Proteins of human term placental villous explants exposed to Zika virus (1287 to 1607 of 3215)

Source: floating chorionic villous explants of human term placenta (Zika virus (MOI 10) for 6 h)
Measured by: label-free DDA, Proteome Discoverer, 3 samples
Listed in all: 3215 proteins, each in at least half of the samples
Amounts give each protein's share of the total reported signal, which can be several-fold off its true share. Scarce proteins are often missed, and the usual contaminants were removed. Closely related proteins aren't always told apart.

SDCBP Syntenin-1: 42 ppm
TMEM33 Transmembrane protein 33: 42 ppm
SELENOF Selenoprotein F: 42 ppm
UBE2I SUMO-conjugating enzyme UBC9: 42 ppm
IGHG2 Immunoglobulin heavy constant gamma 2: 42 ppm
SAP18 Histone deacetylase complex subunit SAP18: 42 ppm
RALA Ras-related protein Ral-A: 42 ppm
PRKAR1A cAMP-dependent protein kinase type I-alpha regulatory subunit: 42 ppm
GARS1 Glycine--tRNA ligase: 42 ppm
ARF4 ADP-ribosylation factor 4: 42 ppm
AK1 Adenylate kinase isoenzyme 1: 42 ppm
RPLP1 Large ribosomal subunit protein P1: 42 ppm
SRP68 Signal recognition particle subunit SRP68: 42 ppm
SWAP70 Switch-associated protein 70: 41 ppm
TCERG1 Transcription elongation regulator 1: 41 ppm
CEPT1 Choline/ethanolaminephosphotransferase 1: 41 ppm
ERC1 ELKS/Rab6-interacting/CAST family member 1: 41 ppm
ELOC Elongin-C: 41 ppm
ST3GAL4 CMP-N-acetylneuraminate-beta-galactosamide-alpha-2,3-sialyltransferase 4: 41 ppm
CPNE3 Copine-3: 41 ppm
PXDN Peroxidasin homolog: 41 ppm
TOR1AIP2 Torsin-1A-interacting protein 2: 41 ppm
PDXK Pyridoxal kinase: 41 ppm
RMDN3 Regulator of microtubule dynamics protein 3: 41 ppm
FDXR NADPH:adrenodoxin oxidoreductase, mitochondrial: 41 ppm
SRPRB Signal recognition particle receptor subunit beta: 41 ppm
CNP 2',3'-cyclic-nucleotide 3'-phosphodiesterase: 41 ppm
PPIF Peptidyl-prolyl cis-trans isomerase F, mitochondrial: 41 ppm
ITGA3 Integrin alpha-3: 41 ppm
OGT UDP-N-acetylglucosamine--peptide N-acetylglucosaminyltransferase 110 kDa subunit: 41 ppm
AHCYL2 Adenosylhomocysteinase 3: 41 ppm
DEK Protein DEK: 41 ppm
FMR1 Fragile X messenger ribonucleoprotein 1: 40 ppm
SH3GLB2 Endophilin-B2: 40 ppm
NDUFB10 NADH dehydrogenase [ubiquinone] 1 beta subcomplex subunit 10: 40 ppm
ELOB Elongin-B: 40 ppm
NDUFB8 NADH dehydrogenase [ubiquinone] 1 beta subcomplex subunit 8, mitochondrial: 40 ppm
PSMB1 Proteasome subunit beta type-1: 40 ppm
PURA Transcriptional activator protein Pur-alpha: 40 ppm
CFL2 Cofilin-2: 40 ppm
KRAS GTPase KRas: 40 ppm
CEP131 Centrosomal protein of 131 kDa: 40 ppm
LUC7L3 Luc7-like protein 3: 40 ppm
RPL29 Large ribosomal subunit protein eL29: 40 ppm
MAP2K2 Dual specificity mitogen-activated protein kinase kinase 2: 40 ppm
VPS26A Vacuolar protein sorting-associated protein 26A: 40 ppm
PAPSS2 Bifunctional 3'-phosphoadenosine 5'-phosphosulfate synthase 2: 40 ppm
ACOT9 Acyl-coenzyme A thioesterase 9, mitochondrial: 40 ppm
AFDN Afadin: 39 ppm
TMT1A Thiol S-methyltransferase TMT1A: 39 ppm
PSG9 Pregnancy-specific beta-1-glycoprotein 9: 39 ppm
SF3A2 Splicing factor 3A subunit 2: 39 ppm
RAB4B Ras-related protein Rab-4B: 39 ppm
QKI KH domain-containing RNA-binding protein QKI: 39 ppm
NDUFA13 NADH dehydrogenase [ubiquinone] 1 alpha subcomplex subunit 13: 39 ppm
GLOD4 Glyoxalase domain-containing protein 4: 39 ppm
RNPEP Aminopeptidase B: 39 ppm
ABI1 Abl interactor 1: 39 ppm
GNAI1 Guanine nucleotide-binding protein G(i) subunit alpha-1: 39 ppm
SNRPF Small nuclear ribonucleoprotein F: 39 ppm
MAGEB16 Melanoma-associated antigen B16: 39 ppm
MYDGF Myeloid-derived growth factor: 39 ppm
SPTLC3 Serine palmitoyltransferase 3: 39 ppm
SNX5 Sorting nexin-5: 39 ppm
PCYOX1 Prenylcysteine oxidase 1: 39 ppm
FARSB Phenylalanine--tRNA ligase beta subunit: 38 ppm
AKR7A2 Aflatoxin B1 aldehyde reductase member 2: 38 ppm
SERPINE1 Plasminogen activator inhibitor 1: 38 ppm
TPP1 Tripeptidyl-peptidase 1: 38 ppm
HRG Histidine-rich glycoprotein: 38 ppm
DUSP9 Dual specificity protein phosphatase 9: 38 ppm
ME2 NAD-dependent malic enzyme, mitochondrial: 38 ppm
MTPN Myotrophin: 38 ppm
PRKAR2B cAMP-dependent protein kinase type II-beta regulatory subunit: 38 ppm
PDE4DIP Myomegalin: 38 ppm
SEL1L Protein sel-1 homolog 1: 38 ppm
ATP6V0D1 V-type proton ATPase subunit d 1: 38 ppm
TYMP Thymidine phosphorylase: 38 ppm
SYNE1 Nesprin-1: 38 ppm
CEBPB CCAAT/enhancer-binding protein beta: 38 ppm
CARHSP1 Calcium-regulated heat-stable protein 1: 38 ppm
HLA-B HLA class I histocompatibility antigen, B alpha chain: 38 ppm
CTBP1 C-terminal-binding protein 1: 38 ppm
HCFC1 Host cell factor 1: 38 ppm
MPRIP Myosin phosphatase Rho-interacting protein: 37 ppm
UBQLN1 Ubiquilin-1: 37 ppm
GOLGA2 Golgin subfamily A member 2: 37 ppm
ABCD3 ATP-binding cassette sub-family D member 3: 37 ppm
NUCB1 Nucleobindin-1: 37 ppm
AKAP12 A-kinase anchor protein 12: 37 ppm
NUP107 Nuclear pore complex protein Nup107: 37 ppm
APOD Apolipoprotein D: 37 ppm
MICOS13 MICOS complex subunit MIC13: 37 ppm
LRRC47 Leucine-rich repeat-containing protein 47: 37 ppm
UBE2V1 Ubiquitin-conjugating enzyme E2 variant 1: 37 ppm
ACIN1 Apoptotic chromatin condensation inducer in the nucleus: 37 ppm
NEK7 Serine/threonine-protein kinase Nek7: 37 ppm
SLC7A5 Large neutral amino acids transporter small subunit 1: 37 ppm
BZW1 eIF5-mimic protein 2: 37 ppm
PF4 Platelet factor 4: 37 ppm
AFG3L2 Mitochondrial inner membrane m-AAA protease component AFG3L2: 37 ppm
SLC43A2 Large neutral amino acids transporter small subunit 4: 37 ppm
PPFIBP1 Liprin-beta-1: 37 ppm
TACC2 Transforming acidic coiled-coil-containing protein 2: 36 ppm
COPZ1 Coatomer subunit zeta-1: 36 ppm
PGM2 Phosphopentomutase: 36 ppm
UBA2 SUMO-activating enzyme subunit 2: 36 ppm
LYN Tyrosine-protein kinase Lyn: 36 ppm
PAK2 Serine/threonine-protein kinase PAK 2: 36 ppm
TXNL1 Thioredoxin-like protein 1: 36 ppm
KARS1 Lysine--tRNA ligase: 36 ppm
EMC8 ER membrane protein complex subunit 8: 36 ppm
FARSA Phenylalanine--tRNA ligase alpha subunit: 36 ppm
PSMD5 26S proteasome non-ATPase regulatory subunit 5: 36 ppm
NIPSNAP1 Protein NipSnap homolog 1: 36 ppm
GULP1 PTB domain-containing engulfment adapter protein 1: 36 ppm
PRKCA Protein kinase C alpha type: 36 ppm
CCAR1 Cell division cycle and apoptosis regulator protein 1: 36 ppm
HAPLN1 Hyaluronan and proteoglycan link protein 1: 36 ppm
CHD4 Chromodomain-helicase-DNA-binding protein 4: 35 ppm
SLC2A3 Solute carrier family 2, facilitated glucose transporter member 3: 35 ppm
EIF2A Eukaryotic translation initiation factor 2A: 35 ppm
PREB Guanine nucleotide-exchange factor SEC12: 35 ppm
ATP2B3 Plasma membrane calcium-transporting ATPase 3: 35 ppm
CPNE1 Copine-1: 35 ppm
MYO1E Unconventional myosin-Ie: 35 ppm
SLMAP Sarcolemmal membrane-associated protein: 35 ppm
COL21A1 Collagen alpha-1(XXI) chain: 35 ppm
APRT Adenine phosphoribosyltransferase: 35 ppm
RDH13 Retinol dehydrogenase 13: 35 ppm
SRP9 Signal recognition particle 9 kDa protein: 35 ppm
SH3GLB1 Endophilin-B1: 35 ppm
KLC1 Kinesin light chain 1: 35 ppm
ACOT1 Acyl-coenzyme A thioesterase 1: 35 ppm
PPL Periplakin: 35 ppm
GNB4 Guanine nucleotide-binding protein subunit beta-4: 35 ppm
PGM1 Phosphoglucomutase-1: 35 ppm
RDH11 Retinol dehydrogenase 11: 34 ppm
FAM120A Constitutive coactivator of PPAR-gamma-like protein 1: 34 ppm
DDX6 Probable ATP-dependent RNA helicase DDX6: 34 ppm
TMX1 Thioredoxin-related transmembrane protein 1: 34 ppm
DLG5 Disks large homolog 5: 34 ppm
SLC12A4 Solute carrier family 12 member 4: 34 ppm
MARS1 Methionine--tRNA ligase, cytoplasmic: 34 ppm
FDPS Farnesyl pyrophosphate synthase: 34 ppm
NDUFV2 NADH dehydrogenase [ubiquinone] flavoprotein 2, mitochondrial: 34 ppm
BST2 Bone marrow stromal antigen 2: 34 ppm
ABCF1 ATP-binding cassette sub-family F member 1: 34 ppm
RCC2 Protein RCC2: 34 ppm
RPS28 Small ribosomal subunit protein eS28: 34 ppm
SCRIB Protein scribble homolog: 33 ppm
CSNK2A1 Casein kinase II subunit alpha: 33 ppm
STEAP4 Metalloreductase STEAP4: 33 ppm
GET3 ATPase GET3: 33 ppm
GIMAP4 GTPase IMAP family member 4: 33 ppm
BLMH Bleomycin hydrolase: 33 ppm
ARPC1A Actin-related protein 2/3 complex subunit 1A: 33 ppm
IGHG3 Immunoglobulin heavy constant gamma 3: 33 ppm
PAFAH1B2 Platelet-activating factor acetylhydrolase IB subunit alpha2: 33 ppm
PRPF6 Pre-mRNA-processing factor 6: 33 ppm
MME Neprilysin: 33 ppm
AGFG1 Arf-GAP domain and FG repeat-containing protein 1: 33 ppm
SLC25A4 ADP/ATP translocase 1: 33 ppm
RAB18 Ras-related protein Rab-18: 32 ppm
SNAP23 Synaptosomal-associated protein 23: 32 ppm
ACOX1 Peroxisomal acyl-coenzyme A oxidase 1: 32 ppm
EIF4A2 Eukaryotic initiation factor 4A-II: 32 ppm
LSM6 U6 snRNA-associated Sm-like protein LSm6: 32 ppm
PSMD8 26S proteasome non-ATPase regulatory subunit 8: 32 ppm
COTL1 Coactosin-like protein: 32 ppm
FLT1 Vascular endothelial growth factor receptor 1: 32 ppm
HIP1 Huntingtin-interacting protein 1: 32 ppm
DTYMK Thymidylate kinase: 32 ppm
TXN2 Thioredoxin, mitochondrial: 32 ppm
PALMD Palmdelphin: 32 ppm
RPL37A Large ribosomal subunit protein eL43: 32 ppm
HGF Hepatocyte growth factor: 32 ppm
NDUFS7 NADH dehydrogenase [ubiquinone] iron-sulfur protein 7, mitochondrial: 32 ppm
EIF2B5 Translation initiation factor eIF2B subunit epsilon: 32 ppm
SNX27 Sorting nexin-27: 32 ppm
ALAD Delta-aminolevulinic acid dehydratase: 32 ppm
GLDC Glycine dehydrogenase (decarboxylating), mitochondrial: 32 ppm
MTHFD1 C-1-tetrahydrofolate synthase, cytoplasmic: 32 ppm
SMARCA4 SWI/SNF-related matrix-associated actin-dependent regulator of chromatin subfamily A member 4: 32 ppm
TMEM11 Transmembrane protein 11, mitochondrial: 32 ppm
SIGLEC1 Sialoadhesin: 31 ppm
NUCB2 Nucleobindin-2: 31 ppm
STAT5B Signal transducer and activator of transcription 5B: 31 ppm
VPS45 Vacuolar protein sorting-associated protein 45: 31 ppm
SRSF11 Serine/arginine-rich splicing factor 11: 31 ppm
PSMB2 Proteasome subunit beta type-2: 31 ppm
FKBP2 Peptidyl-prolyl cis-trans isomerase FKBP2: 31 ppm
MAFF Transcription factor MafF: 31 ppm
GLRX Glutaredoxin-1: 31 ppm
FECH Ferrochelatase, mitochondrial: 31 ppm
RSL1D1 Ribosomal L1 domain-containing protein 1: 31 ppm
SH3GL1 Endophilin-A2: 31 ppm
DNPEP Aspartyl aminopeptidase: 31 ppm
NDUFB11 NADH dehydrogenase [ubiquinone] 1 beta subcomplex subunit 11, mitochondrial: 31 ppm
FLNC Filamin-C: 31 ppm
ALG5 Dolichyl-phosphate beta-glucosyltransferase: 31 ppm
TMEM205 Transmembrane protein 205: 31 ppm
ECHDC3 Enoyl-CoA hydratase domain-containing protein 3, mitochondrial: 31 ppm
PSMD12 26S proteasome non-ATPase regulatory subunit 12: 31 ppm
FIP1L1 Pre-mRNA 3'-end-processing factor FIP1: 31 ppm
MRPL12 Large ribosomal subunit protein bL12m: 31 ppm
SEC63 Translocation protein SEC63 homolog: 31 ppm
KYAT3 Kynurenine--oxoglutarate transaminase 3: 31 ppm
CSNK1A1 Casein kinase I isoform alpha: 30 ppm
FARP1 FERM, ARHGEF and pleckstrin domain-containing protein 1: 30 ppm
NUP88 Nuclear pore complex protein Nup88: 30 ppm
PC Pyruvate carboxylase, mitochondrial: 30 ppm
PLIN2 Perilipin-2: 30 ppm
YAP1 Transcriptional coactivator YAP1: 30 ppm
TENT5A Terminal nucleotidyltransferase 5A: 30 ppm
ANK3 Ankyrin-3: 30 ppm
SEC61B Protein transport protein Sec61 subunit beta: 30 ppm
SRPRA Signal recognition particle receptor subunit alpha: 30 ppm
SRP72 Signal recognition particle subunit SRP72: 30 ppm
TMSB10 Thymosin beta-10: 30 ppm
PFDN2 Prefoldin subunit 2: 30 ppm
PPA2 Inorganic pyrophosphatase 2, mitochondrial: 30 ppm
PSMB4 Proteasome subunit beta type-4: 30 ppm
IARS1 Isoleucine--tRNA ligase, cytoplasmic: 30 ppm
FKBP15 FK506-binding protein 15: 30 ppm
SBDS Ribosome maturation protein SBDS: 29 ppm
FERMT3 Fermitin family homolog 3: 29 ppm
SRRM2 Serine/arginine repetitive matrix protein 2: 29 ppm
ACOT13 Acyl-coenzyme A thioesterase 13: 29 ppm
ROCK2 Rho-associated protein kinase 2: 29 ppm
EXOC1 Exocyst complex component 1: 29 ppm
IFI30 Gamma-interferon-inducible lysosomal thiol reductase: 29 ppm
PNN Pinin: 29 ppm
GRPEL1 GrpE protein homolog 1, mitochondrial: 29 ppm
COL6A6 Collagen alpha-6(VI) chain: 29 ppm
MFN2 Mitofusin-2: 29 ppm
ANP32E Acidic leucine-rich nuclear phosphoprotein 32 family member E: 29 ppm
DAPK1 Death-associated protein kinase 1: 29 ppm
PTMA Prothymosin alpha: 29 ppm
CDK5RAP3 CDK5 regulatory subunit-associated protein 3: 29 ppm
FAM98B Protein FAM98B: 29 ppm
MIX23 Protein MIX23: 28 ppm
EIF2S2 Eukaryotic translation initiation factor 2 subunit 2: 28 ppm
NUP133 Nuclear pore complex protein Nup133: 28 ppm
HSPA12B Heat shock 70 kDa protein 12B: 28 ppm
EIF5 Eukaryotic translation initiation factor 5: 28 ppm
CYB5B Cytochrome b5 type B: 28 ppm
CD47 Leukocyte surface antigen CD47: 28 ppm
DYNC1I2 Cytoplasmic dynein 1 intermediate chain 2: 28 ppm
DNM1L Dynamin-1-like protein: 28 ppm
TRAP1 Heat shock protein 75 kDa, mitochondrial: 28 ppm
PPM1F Protein phosphatase 1F: 28 ppm
NDUFB5 NADH dehydrogenase [ubiquinone] 1 beta subcomplex subunit 5, mitochondrial: 28 ppm
COL3A1 Collagen alpha-1(III) chain: 28 ppm
HPRT1 Hypoxanthine-guanine phosphoribosyltransferase: 28 ppm
CSNK2B Casein kinase II subunit beta: 28 ppm
COX7C Cytochrome c oxidase subunit 7C, mitochondrial: 28 ppm
TIMM44 Mitochondrial import inner membrane translocase subunit TIM44: 28 ppm
DIABLO Diablo IAP-binding mitochondrial protein: 28 ppm
THEM6 Protein THEM6: 28 ppm
MPST 3-mercaptopyruvate sulfurtransferase: 28 ppm
NPC1 NPC intracellular cholesterol transporter 1: 28 ppm
AEBP1 Adipocyte enhancer-binding protein 1: 28 ppm
CPT1A Carnitine O-palmitoyltransferase 1, liver isoform: 27 ppm
COL4A3 Collagen alpha-3(IV) chain: 27 ppm
MGST2 Microsomal glutathione S-transferase 2: 27 ppm
RAP2B Ras-related protein Rap-2b: 27 ppm
SLC22A11 Solute carrier family 22 member 11: 27 ppm
AIMP1 Aminoacyl tRNA synthase complex-interacting multifunctional protein 1: 27 ppm
CKAP5 Cytoskeleton-associated protein 5: 27 ppm
FBLIM1 Filamin-binding LIM protein 1: 27 ppm
PRCP Lysosomal Pro-X carboxypeptidase: 27 ppm
XRN2 5'-3' exoribonuclease 2: 27 ppm
TACC1 Transforming acidic coiled-coil-containing protein 1: 27 ppm
IBA57 Iron-sulfur cluster assembly factor IBA57, mitochondrial: 27 ppm
HM13 Signal peptide peptidase: 27 ppm
AFP Alpha-fetoprotein: 27 ppm
RPS15 Small ribosomal subunit protein uS19: 27 ppm
GNG5 Guanine nucleotide-binding protein G(I)/G(S)/G(O) subunit gamma-5: 27 ppm
LTF Lactotransferrin: 27 ppm
TRAPPC8 Trafficking protein particle complex subunit 8: 27 ppm
EPB41 Protein 4.1: 27 ppm
UBE2D3 Ubiquitin-conjugating enzyme E2 D3: 27 ppm
DDT D-dopachrome decarboxylase: 27 ppm
YES1 Tyrosine-protein kinase Yes: 27 ppm
LGALS3 Galectin-3: 26 ppm
ACTL6A Actin-like protein 6A: 26 ppm
GSPT1 Eukaryotic peptide chain release factor GTP-binding subunit ERF3A: 26 ppm
RCN3 Reticulocalbin-3: 26 ppm
TBL2 Transducin beta-like protein 2: 26 ppm
CLIC5 Chloride intracellular channel protein 5: 26 ppm
LANCL2 LanC-like protein 2: 26 ppm
ABLIM1 Actin-binding LIM protein 1: 26 ppm
PAFAH1B1 Platelet-activating factor acetylhydrolase IB subunit beta: 26 ppm
LOXL2 Lysyl oxidase homolog 2: 26 ppm
CORO7 Coronin-7: 26 ppm
RRAS2 Ras-related protein R-Ras2: 26 ppm
ARF5 ADP-ribosylation factor 5: 26 ppm
CRK Adapter molecule crk: 26 ppm
EIF3G Eukaryotic translation initiation factor 3 subunit G: 26 ppm
NDUFS8 NADH dehydrogenase [ubiquinone] iron-sulfur protein 8, mitochondrial: 26 ppm
STX16 Syntaxin-16: 26 ppm
MYO1D Unconventional myosin-Id: 26 ppm
FKBP10 Peptidyl-prolyl cis-trans isomerase FKBP10: 26 ppm
LAD1 Ladinin-1: 26 ppm
MESD LRP chaperone MESD: 26 ppm
CPSF6 Cleavage and polyadenylation specificity factor subunit 6: 26 ppm
AGO2 Protein argonaute-2: 26 ppm
DHRS7B Dehydrogenase/reductase SDR family member 7B: 26 ppm
ESAM Endothelial cell-selective adhesion molecule: 25 ppm
CSPG4 Chondroitin sulfate proteoglycan 4: 25 ppm
SEPHS1 Selenide, water dikinase 1: 25 ppm
TBK1 Serine/threonine-protein kinase TBK1: 25 ppm
PITHD1 PITH domain-containing protein 1: 25 ppm
FUCA1 Tissue alpha-L-fucosidase: 25 ppm
SPINT1 Kunitz-type protease inhibitor 1: 25 ppm
POLR2A DNA-directed RNA polymerase II subunit RPB1: 25 ppm
GNPDA1 Glucosamine-6-phosphate deaminase 1: 25 ppm
CSNK2A2 Casein kinase II subunit alpha': 25 ppm
ACOX3 Peroxisomal acyl-coenzyme A oxidase 3: 25 ppm
MAP4K4 Mitogen-activated protein kinase kinase kinase kinase 4: 25 ppm